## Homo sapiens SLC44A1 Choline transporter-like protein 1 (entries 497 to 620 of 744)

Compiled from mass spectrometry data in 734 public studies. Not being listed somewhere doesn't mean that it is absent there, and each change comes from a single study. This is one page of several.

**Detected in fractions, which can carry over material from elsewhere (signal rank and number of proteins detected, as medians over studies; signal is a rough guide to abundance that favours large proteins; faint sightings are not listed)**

glioblastoma cells, mitochondria-associated membranes [rank 920 of 7500 (1 study)]
skin, amyloid fibril extract [rank 460 of 1900 (1 study)]
HIPEC cells, extracellular vesicles (Homo sapiens with Human betaherpesvirus 5) [rank 560 of 2300 (1 study)]
middle frontal gyrus, membranes [rank 490 of 1700 (1 study)]
HEK293T cells, extracellular vesicles [rank 560 of 2100 (3 studies, 550 to 630)]
HepG2 cells, mitochondria [rank 500 of 1700 (1 study)]
LoVo cells, extracellular vesicles [rank 540 of 2000 (1 study)]
lung adenocarcinoma cell lines, membranes [rank 580 of 2200 (1 study)]
RPMI 8226 cells, cell surface [rank 610 of 2400 (1 study)]
AMO-1 cells, cell surface [rank 640 of 2600 (3 studies, 170 to 750)]
HT-29 cells, extracellular vesicles [rank 610 of 2300 (1 study)]
Jurkat cells, extracellular vesicles [rank 800 of 3600 (1 study)]
kidney tubulointerstitium, cellular fraction [rank 590 of 2000 (1 study)]
HCT116 cells, membranes [rank 820 of 3800 (1 study)]
engineered vascular tissue, soluble extract [rank 1200 of 8100 (1 study)]
metastatic melanoma tissue, extracellular vesicles [rank 1100 of 6000 (1 study)]
cerebral cortex, microvessels [rank 1100 of 6100 (1 study)]
cerebral cortex, synaptoneurosomes [rank 1100 of 5400 (1 study)]
iPSC-derived astrocytes, extracellular vesicles [rank 970 of 3600 (1 study)]
iPSC-derived astrocytes, extracellular vesicles (Homo sapiens with JC polyomavirus) [rank 1100 of 3600 (1 study)]

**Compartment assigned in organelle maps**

plasma membrane [U2OS cells, NCI-H322 cells, liver, HEK293 cells, SGBS adipocytes, SGBS preadipocytes, iNeurons, CFBE41o- cells, A549 cells]

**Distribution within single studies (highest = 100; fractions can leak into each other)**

upper aerodigestive tract cancer cell lines 100, central nervous system cancer cell lines 78, urinary tract cancer cells 73, large intestine cancer cell lines 72, down to autonomic ganglia cancer cell lines 32
hCMEC/D3 cells plasma membrane 100, HBMEC/ciB cells plasma membrane 73, hCMEC/D3 cells crude membranes 46, HBMEC/ciB cells crude membranes 36
HCC70 cells 100, MCF7 cells 63, HCC1187 cells 62, HCC1937 cells 52, down to BT-549 cells 23
REH cells cell surface 100, SEM cells cell surface 78, KOPN-8 cells cell surface 77, RS4;11 cells cell surface 48, down to TOM-1 cells cell surface 1
MV4-11 cells 100, EOL-1 cells 57, MM1 cells 54, MOLM-13 cells 47, down to SET-2 cells 4
G-361 cells 100, SK-MEL-3 cells 55, A375 cells 42, RPMI-7951 cells 40, down to SK-MEL-1 cells 5
COR-L24 cells 100, KYSE-270 cells 84, SU.86.86 cells 60
Caco-2 cells membranes 100, SK-BR-3 cells membranes 35, PNT2 cells membranes 29
Jurkat cells 100, CAL-33 cells 88, SK-N-AS cells 69, HEK293T cells 34
pelvis 100, vertebra 59, skull 50
SNU-387 cells 100, HuH-1 cells 63, HepG2 cells 55, HuH-6 cells 51, down to HLE cells 5
SK-MEL-2 cells 100, MCF7 cells 60, A431 cells 57, SK-MEL-147 cells 51, down to Jurkat cells 19
Panc 10.05 cells 100, HPAC cells 67, AsPC-1 cells 30, SW1990 cells 22, down to PANC-1 cells 13
SNU-387 cells 100, HuH-1 cells 64, HepG2 cells 55, Huh-6 cells 52, down to HLE cells 5
NCI-H1437 cells culture medium 100, NCI-H1975 cells culture medium 43, NCI-H23 cells culture medium 14
astrocytes membranes 100, GIN8 cells membranes 96, GIN28 cells membranes 45, GIN31 cells membranes 37
A2780 cells 100, SK-OV-3 cells 76, CaOV3 cells 53, ES-2 cells 52, down to OVSAHO cells 31
NOMO-1 cells 100, K562 cells 14, MOLM-16 cells 14
fractions of MDA-MB-231 cells: small extracellular vesicles 100, motile vesicles 75, large extracellular vesicles 73, blebbisomes 42

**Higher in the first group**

6 Gy irradiation (48 h) vs untreated, in PBRM1 knockout cells, in human 1BR3-hTERT immortalized fibroblasts: 1.7x (n=2)
gefitinib (48 h) vs untreated, both with control siRNA, in human A431 epidermoid carcinoma cells: 1.4x (n=3)
dexamethasone (1 µM, 48 h) vs untreated, in human A549 lung adenocarcinoma cells: 1.5x (n=4)
osteogenic induction for 14 days vs growth medium (day 0), mock control cells, in human ASC/TERT1 adipose-derived mesenchymal stem cells carrying an empty vector: 2.4x (n=3)
SARS-CoV-2 infection vs mock, in primary human brain astrocytes cultured from healthy cortical tissue: 1.3x (n=3)
HIV-1 and SARS-CoV-2 co-infection vs mock, in primary human brain astrocytes cultured from healthy cortical tissue: 1.4x (n=3)
EBV infection (7 days) vs uninfected, in primary B cells isolated from human peripheral blood and cultured: 1.7x (n=3)
EBV infection (14 days) vs uninfected, in primary B cells isolated from human peripheral blood and cultured: 2.4x (n=3)
EBV infection (28 days) vs uninfected, in primary B cells isolated from human peripheral blood and cultured: 2.7x (n=3)
adipogenic differentiation (14 days) vs undifferentiated, in human bone marrow-derived mesenchymal stromal cells expanded in culture: 7.5x (n=5)
doxycycline-induced EWSR1-FLI1 knockdown vs untreated, in human CHLA-10 Ewing sarcoma cells with doxycycline-inducible EWSR1-FLI1 shRNA: 1.6x (n=3)
differentiated cells vs stem cells, in differentiated epithelial cells of human colon organoids grown in vitro vs stem cells of human colon organoids grown in vitro: 1.5x (n=3)
1% O2 vs 20% O2 for 7 days, in primary human coronary artery endothelial cells cultured for 7 days: 3x (n=5)
STM METTL3 inhibitor vs DMSO, in cultured human cells: 1.4x (n=4)
conversion into adipocyte-like cells vs non-converted fibroblasts, in normal human dermal fibroblasts cultured in vitro: 2.2x (n=6)
30 days of differentiation vs undifferentiated stem cells, in human neocortex-derived neuroepithelial stem cell cultures: 6.7x (n=3)
60 days of differentiation vs undifferentiated stem cells, in human neocortex-derived neuroepithelial stem cell cultures: 11x (n=3)
90 days of differentiation vs undifferentiated stem cells, in human neocortex-derived neuroepithelial stem cell cultures: 11x (n=3)
120 days of differentiation vs undifferentiated stem cells, in human neocortex-derived neuroepithelial stem cell cultures: 6.7x (n=2)
doxycycline-induced EWSR1-FLI1 knockdown vs untreated, in human EW-7 Ewing sarcoma cells with doxycycline-inducible EWSR1-FLI1 shRNA: 1.9x (n=3)
neoplastic parenchyma vs histologically healthy acinar parenchyma, in microdissected parenchymal regions of pancreas from pancreatic ductal adenocarcinoma patients: 1.9x (n=9)
MRPS27 knockout vs wild type, in human HEK293 cells: 1.9x (n=4)
cysteine-free medium vs complete medium (24 h), in human HEK293T cells: 1.7x (n=4)
14 days on 2D polystyrene vs day 0, in CD34-positive hematopoietic stem cells from mobilized peripheral blood of healthy donors, expanded in vitro: 2.7x (n=4)
14 days on 3D PDMS scaffolds vs day 0, in CD34-positive hematopoietic stem cells from mobilized peripheral blood of healthy donors, expanded in vitro: 2.4x (n=4)
MG132 (from 2 h after infection) vs no MG132, in vaccinia virus infection at 12 h, in human HFFF-TERT fibroblasts: 1.5x (n=3)
venetoclax-azacitidine resistant subline vs parental, in human HL-60 acute myeloid leukemia cells: 2.7x (n=4)
sodium butyrate (0.5 mM, 5 days) vs undifferentiated, in human HL-60 clone 15 cells: 2x (n=4)
sodium butyrate plus IL-5 (5 days) vs undifferentiated, in human HL-60 clone 15 cells: 1.9x (n=4)
day 11 of differentiation vs day 0 iPSCs, in human Ff-I01 iPSCs differentiated into hepatocyte-like cells in 2D culture: 1.6x (n=3)
day 13 of differentiation vs day 0 iPSCs, in human Ff-I01 iPSCs differentiated into hepatocyte-like cells in 2D culture: 1.8x (n=3)
day 17 of differentiation vs day 0 iPSCs, in human Ff-I01 iPSCs differentiated into hepatocyte-like cells in 2D culture: 1.5x (n=2)
pitavastatin (24 h) vs DMSO, in BRAF-inhibitor resistant cells, in human K029A melanoma cells: 1.5x (n=3)
pitavastatin (24 h) vs DMSO, in LacZ-expressing cells, in chronically BRAF-inhibitor adapted human K029A melanoma cells: 1.4x (n=3)
imatinib-resistant ImR vs parental K562, both drug-free, in human K562 chronic myeloid leukemia cells and their imatinib-resistant derivative ImR: 2.7x (n=4)
50 µM forskolin (24 h) vs ethanol solvent control, in human KGN granulosa tumor cells: 1.7x (n=3)
differentiation day 1 (24 h) vs proliferating myoblasts (day -1), in immortalized human KM155C25 skeletal muscle satellite cells: 1.3x (n=3)
differentiation day 4 (96 h) vs proliferating myoblasts (day -1), in immortalized human KM155C25 skeletal muscle satellite cells: 1.3x (n=3)
tamoxifen-resistant (TAMR) vs parental, both serum-starved and unstimulated, in human MCF7 breast cancer cells: 2.5x (n=3)
long-term estrogen-deprived (LTED) cells in their own estrogen-free medium vs parental cells in normal medium, in human MCF7 breast cancer cells: 1.7x (n=3)
tamoxifen-resistant (TAMR) cells with 4-hydroxytamoxifen vs parental cells in normal medium, in human MCF7 breast cancer cells: 2.2x (n=3)
long-term estrogen deprivation vs parental regular medium, in human MCF7 breast cancer cells: 1.8x (n=3)
cisplatin-resistant vs cisplatin-sensitive, in human MDA-MB-231 triple-negative breast cancer cells: 1.8x (n=3)
palbociclib (7 days) vs DMSO, in serum-containing medium, in human MDA-MB-231 breast cancer cells: 1.3x (n=2)
palbociclib (7 days) vs DMSO, serum-free medium for the last 24 h, in human MDA-MB-231 breast cancer cells: 1.3x (n=3)
YKL-06-102 (24 h) vs DMSO, in human MM.1S multiple myeloma cells: 1.3x (n=2)
CAF-induced MDSC vs immature dendritic cells, in monocyte-derived myeloid cells from healthy human blood donors: quantified only in CAF-induced MDSC (n=3)
PRLX-93936 (500 nM, 10 h) vs DMSO, in human PANC-1 pancreatic cancer cells: 1.9x (n=3)
RMC-7977 (168 h) vs DMSO, in human PANC-1 pancreatic cancer cells: 1.6x (n=3)
sotorasib (5 days) vs DMSO, in human pancreatic ductal adenocarcinoma cells: 1.8x (n=3)
day 59 duct-like organoids vs day 13 pancreatic progenitors, in pancreatic cells differentiated in vitro from human embryonic stem cell line HUES8: 1.8x (n=3)
500 nM brequinar (7 days) vs DMSO, in human PaTu-8902 pancreatic cancer cells: 1.4x (n=3)
5 uM brequinar (7 days) vs DMSO, in human PaTu-8902 pancreatic cancer cells: 1.4x (n=3)
5 uM brequinar (24 h) vs DMSO, in human PaTu-8988T pancreatic cancer cells: 1.5x (n=3)
ZNF217 knockout vs wild type, in human RC-K8 lymphoma cell clones: 1.7x (n=4)
day 8 vs day 0 of neuronal induction, 2D culture, in human ReNcell neural stem cells differentiated into neurons: 2.5x (n=2)
day 18 vs day 0 of neuronal induction, 2D culture, in human ReNcell neural stem cells differentiated into neurons: 2.8x (n=2)
day 8 vs day 0 of neuronal induction, 3D culture, in human ReNcell neural stem cells differentiated into neurons: 2.6x (n=2)
differentiation for 10 days vs undifferentiated, wild type, in human SH-SY5Y neuroblastoma cells: 2.3x (n=3)
DOT1L inhibitor plus EZH2 inhibitor vs DMSO, in human SU-DHL-6 diffuse large B cell lymphoma cells: 2.1x (n=4)
MVA infection (12 h) vs mock-infected (12 h), in PMA-differentiated human THP-1 macrophages: 1.7x (n=2)
MVA infection with cytosine arabinoside (12 h) vs mock-infected (12 h), in PMA-differentiated human THP-1 macrophages: 1.5x (n=2)
2% DMSO vs N2B27 medium without DMSO, in human naive pluripotent stem cells differentiated in 2D culture toward trophectoderm: 1.7x

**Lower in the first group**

dBET6-resistant vs parental, in human A1847 ovarian cancer cells: 3.8x (n=4)
thalidomide-degrader-resistant vs parental, in human A1847 ovarian cancer cells: 3.5x (n=4)
influenza A virus infection (18 h) vs mock, in human A549 cells: 1.8x (n=3)
adrenocortical tumour vs normal adrenal tissue, in adrenal gland tissue from children: 2.3x (n=32)
LPS (24 h) vs untreated, in differentiated polarized monolayers of human ARPE-19 cells: 1.4x (n=3)
EBV infection (2 days) vs uninfected, in primary B cells isolated from human peripheral blood and cultured: 1.4x (n=3)
simulated microgravity vs gravity control, 28 days of osteogenic differentiation, in human bone marrow stromal cells expanded in culture and differentiated toward osteoblasts: 4.6x (n=3)
SARS-CoV-2 infection vs mock, both vehicle-treated, in primary normal human bronchial epithelial cells (NHBE) grown in culture: 1.9x (n=6)
20 µM E2 vs untreated, in human BT474 breast cancer cells: 1.9x (n=4)
development group (neonates and infants) vs children and adults, in brain microvessels isolated from post-mortem human cortex: 2.4x (n=10)
colon tumour vs non-tumour mucosa, in extracellular vesicles isolated from the interstitium of human colon tissue: 2.3x (n=10)
primary colorectal cancer tumour vs normal colon tissue, in formalin-fixed paraffin-embedded tissue from colorectal cancer patients: 1.5x (n=16)
colorectal cancer tumor vs adjacent normal tissue, in colon tissue from colorectal cancer patients: 1.8x (n=45)
inflamed Crohn's disease vs non-IBD control, in colon mucosa from surgical resections of humans: 1.8x (n=8)
colorectal cancer vs adenoma, in colorectal carcinoma tissue vs colorectal adenoma tissue: 2.1x (n=30)
embryoid bodies vs iPSCs, in embryoid bodies differentiated from human hi12 iPSCs vs human hi12 induced pluripotent stem cells: 2x (n=3)
embryoid body differentiation vs undifferentiated stem cells, in embryoid bodies differentiated from human H9 embryonic stem cells vs human H9 embryonic stem cells: 1.4x (n=3)
DAP5 shRNA knockdown vs non-targeting shRNA, in human H9 embryonic stem cells grown on Matrigel after passage on mouse feeder fibroblasts: 1.7x (n=4)
auxin-induced UPF1 depletion (24 h) vs DMSO, in human HCT116 cells with auxin-inducible degron-tagged UPF1: 1.6x (n=4)
TSPAN3 overexpression vs CD63 overexpression, in extracellular vesicles from human HEK-293T cells: 1.8x (n=3)
HNF4A DNA-binding domain deletion vs wild type, at day 16, in immature hepatocytes (day 16 of differentiation) derived from human embryonic stem cells: 1.7x (n=4)